# Homo sapiens Kynurenine formamidase (AFMID)

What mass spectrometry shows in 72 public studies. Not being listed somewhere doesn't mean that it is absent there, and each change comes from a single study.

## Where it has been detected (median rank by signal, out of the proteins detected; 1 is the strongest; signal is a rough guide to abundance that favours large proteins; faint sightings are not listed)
* primary hepatocytes; #1200 of 4900 (3 studies, 1100 to 1500)
* kidney tubules; #1400 of 5000 (1 study)
* liver; #1400 of 4700 (18 studies, middle half 1200 to 1500)
* hepatocytes; #1200 of 3500 (7 studies, 800 to 2400)
* kidney cortex; #2000 of 6200 (1 study)
* hepatocyte spheroids; #1500 of 3200 (3 studies, 1300 to 2000)
* kidney tubulointerstitium; #2300 of 6800 (1 study)
* liver spheroids; #2200 of 5900 (1 study)
* melanoma tumor; #1500 of 2700 (1 study)
* kidney; #2200 of 4500 (3 studies, 2100 to 2200)
* melanoma; #2900 of 7300 (1 study)
* exocrine pancreas; #2800 of 5800 (2 studies, 2100 to 3400)
* VL-17A cells; #2900 of 6100 (1 study)
* prostate cancer organoids; #3400 of 7100 (1 study)
* HepG2 cells; #3900 of 7800 (11 studies, middle half 3400 to 5400)
* metastatic pancreatic ductal adenocarcinoma tumor; #3700 of 7000 (1 study)
* mammary xenograft tumor (Homo sapiens with Mus musculus); #4100 of 8100 (1 study)
* OPM-2 cells; #4800 of 8100 (1 study)
* LNCaP cells; #5500 of 8800 (1 study)
* colorectal tumor; #5900 of 10000 (1 study)
* mobilized peripheral blood CD34+ cells; #5600 of 8300 (1 study)
* LS180 cells; #6600 of 11000 (1 study)

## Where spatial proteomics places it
* cytosol; NCI-H2009 cells

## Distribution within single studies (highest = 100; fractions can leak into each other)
* HCC1419 cells 100, T47D cells 98, BT-20 cells 51, HCC38 cells 48, down to SUM149PT cells 38
* hepatocytes 100
* MHH-CALL-2 cells 100, ALL-SIL cells 95, TANOUE cells 95, RPMI-8402 cells 88, down to KARPAS-45 cells 18

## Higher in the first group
* gefitinib (48 h) vs untreated, both with control siRNA, in human A431 epidermoid carcinoma cells: 1.3× (n=3)
* triple-negative breast tumor vs matched adjacent non-tumor tissue, in surgically resected breast tissue from patients with triple-negative breast cancer: 3.1× (n=9)
* Torin vs DMSO, in cultured human cells (FamC set): 1.8× (n=4)
* Torin plus CK2 inhibitor vs Torin alone, in cultured human cells (FamC set): 1.3× (n=4)
* gefitinib-resistant HCC827/GR vs parental HCC827, in human HCC827 lung adenocarcinoma cells: quantified only in GR resistant (n=3)
* LIN28A overexpression vs empty vector, in human K562 cells stably transduced with a lentiviral vector: 1.5× (n=3)
* acidic pH 6.4 vs pH 7.4, both in hypoxia, in human SW1222 colorectal cancer cells: 1.8× (n=3)
* Pladienolide B (1.5 nM, 48 h) vs untreated, in human SW620 colorectal adenocarcinoma cells: 1.7× (n=3)

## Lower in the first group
* STIL vs FOXJ1-negative epithelium, in laser-microdissected epithelial cells from human fallopian tube lesions and high-grade serous carcinoma: 2× (n=8)
* PRMT6 knockout vs none, both in JMJD5 knockout cells, in human HepG2 cells: 1.6× (n=3)
* hepatocellular carcinoma tumor vs adjacent non-tumor tissue, in liver tissue from patients with hepatocellular carcinoma: 5.9× (n=124)
* hepatocellular carcinoma tumor vs matched adjacent non-tumor tissue, in liver tissue of hepatocellular carcinoma patients: 5.6× (n=8)
* hepatocellular carcinoma tumor vs adjacent non-tumorous liver, in immune cell-depleted cell pellets (tumor, hepatocyte and stromal cells) from liver tissue of patients with hepatocellular carcinoma: 5.4× (n=29)
* severe alcohol-related hepatitis vs healthy liver, in RIPA-soluble protein fraction of human liver tissue: 2.3× (n=11)
* alcohol-related cirrhosis vs healthy liver, in RIPA-soluble protein fraction of human liver tissue: 1.6× (n=11)
* JNJ-64619178 plus indisulam (96 h) vs DMSO, in human PSN1 pancreatic cancer cells: 2.2× (n=8)
* 100 mM ethanol for 48 h vs untreated, in human VL-17A cells (HepG2 derivative overexpressing alcohol dehydrogenase and CYP2E1): 1.7× (n=5)

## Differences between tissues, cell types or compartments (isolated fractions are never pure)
* hepatic stellate cells vs hepatocytes, in Homo sapiens: quantified only in Hepatocytes (n=3)
* islets vs exocrine tissue, non-pregnant, in Homo sapiens: 4.3× lower (n=6)

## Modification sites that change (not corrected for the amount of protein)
* S46 phosphorylation (Q63HM1): SCF (8 min) vs untreated, in human skin-derived mast cells cultured from skin: 1.6× higher (n=3)
* S46 phosphorylation (Q63HM1): SCF (30 min) vs untreated, in human skin-derived mast cells cultured from skin: 2.2× higher (n=3)
* S46 phosphorylation (Q63HM1): SCF (8 min) vs untreated, in human skin-derived mast cells cultured from foreskin tissue: 1.6× higher (n=3)
* S46 phosphorylation (Q63HM1): SCF (30 min) vs untreated, in human skin-derived mast cells cultured from foreskin tissue: 2.2× higher (n=3)